# Polar metabolites in human MiaPaCa-2 pancreatic cancer cells adapted to low cystine versus standard medium

Cystine, taken up and reduced to cysteine, feeds glutathione synthesis and sulfur metabolism, and it is among the most depleted amino acids in pancreatic tumours. MiaPaCa-2 pancreatic cancer cells were grown for four weeks in DMEM containing only 25 µM cystine. This is a small fraction of the usual amount, and the long exposure lets the cells adapt to cystine limitation stress. Their polar metabolites were then compared with those of cells kept in standard DMEM, using targeted HILIC LC-MS/MS.

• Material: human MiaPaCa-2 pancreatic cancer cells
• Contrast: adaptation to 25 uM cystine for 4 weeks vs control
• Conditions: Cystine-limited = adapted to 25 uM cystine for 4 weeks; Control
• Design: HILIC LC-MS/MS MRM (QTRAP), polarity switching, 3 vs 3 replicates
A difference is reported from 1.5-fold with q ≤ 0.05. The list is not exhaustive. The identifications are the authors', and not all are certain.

Of 270 compounds tested, 18 were higher and 21 lower in “Cystine-limited” than in “Control”.

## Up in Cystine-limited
• Fructose 1,6-bisphosphate | 4.2x, 3/3 agree, q=0.02
• Aminoadipic acid | 4.1x, 3/3 agree, q=0.004
• UDP-glucuronic acid | 3.4x, 3/3 agree, q=0.03
• PRPP | 3.3x, 3/3 agree, q=0.03
• N-Acetylputrescine | 2.6x, 3/3 agree, q=0.03
• Ascorbic acid | 2.5x, 3/3 agree, q=0.02
• S-Ribosylhomocysteine | 2.1x, 3/3 agree, q=0.02
• Methionine sulfoxide | 2.1x, 3/3 agree, q=0.02
• 6-Phosphogluconic acid | 2x, 3/3 agree, q=0.04
• Acetoacetic acid | 1.9x, 3/3 agree, q=0.03
• Glucose 6-phosphate | 1.9x, 3/3 agree, q=0.03
• Lactic acid | 1.7x, 3/3 agree, q=0.01
• Creatinine | 1.7x, 3/3 agree, q=0.02
• Erythrose 4-phosphate | 1.7x, 3/3 agree, q=0.04
• 2-Oxobutanoic acid | 1.7x, 3/3 agree, q=0.03
• Asparagine | 1.7x, 3/3 agree, q=0.03
• Hexose phosphate | 1.5x, 3/3 agree, q=0.02
• 2-Dehydrogluconic acid | 1.5x, 3/3 agree, q=0.03

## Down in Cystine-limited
• Cystine | 6.4x, 3/3 agree, q=0.04
• Glucose 1-phosphate | 4.3x, 3/3 agree, q=0.004
• Uric acid | 3.7x, 3/3 agree, q=0.01
• Thiamine monophosphate | 2.5x, 3/3 agree, q=0.02
• XMP | 2.3x, 3/3 agree, q=0.03
• GMP | 2.3x, 3/3 agree, q=0.02
• dUMP | 2.2x, 3/3 agree, q=0.02
• dTMP | 2.2x, 3/3 agree, q=0.03
• CDP-choline | 2.1x, 3/3 agree, q=0.02
• Cystathionine | 2x, 3/3 agree, q=0.02
• S-Adenosylhomocysteine | 1.9x, 3/3 agree, q=0.03
• Choline | 1.9x, 3/3 agree, q=0.03
• N-Acetylaspartic acid | 1.9x, 3/3 agree, q=0.03
• Geranyl pyrophosphate | 1.9x, 3/3 agree, q=0.02
• Dihydroxyacetone phosphate | 1.7x, 3/3 agree, q=0.02
• Glucosamine | 1.7x, 3/3 agree, q=0.03
• Isocitric acid | 1.7x, 3/3 agree, q=0.04
• dAMP | 1.7x, 3/3 agree, q=0.04
• Thiamine pyrophosphate | 1.6x, 3/3 agree, q=0.02
• Glutathione | 1.6x, 3/3 agree, q=0.02
• Glycerophosphocholine | 1.6x, 3/3 agree, q=0.02

Cystine falls the most of all metabolites, and glutathione and cystathionine also fall, consistent with a smaller supply of sulfur amino acids. Oxidative pentose phosphate pathway intermediates and related sugar phosphates rise, including glucose 6-phosphate, 6-phosphogluconic acid, erythrose 4-phosphate and PRPP, though glucose 1-phosphate and dihydroxyacetone phosphate fall. Several nucleoside monophosphates (GMP, XMP, dUMP, dTMP) go down. Because the adapted cells were cultured for weeks under selection, some differences may reflect outgrowth of better-adapted subpopulations rather than only a direct response to low cystine.